== Drosophila melanogaster Dmel\CG14615 RE68036p ==

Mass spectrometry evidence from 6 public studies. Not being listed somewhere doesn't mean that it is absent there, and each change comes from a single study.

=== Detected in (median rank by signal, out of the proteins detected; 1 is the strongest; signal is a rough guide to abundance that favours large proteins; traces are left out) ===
- whole body [no. 1900 of 4300 (2 studies, 1000 to 2700)]
- larva [no. 3000 of 5100 (2 studies, 2800 to 3100)]
- S2R+ cells [no. 2700 of 4200 (1 study)]

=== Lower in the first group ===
- dissected guts of adult female Drosophila melanogaster; P. entomophila infection (16 h) vs uninfected: 2× (n=5)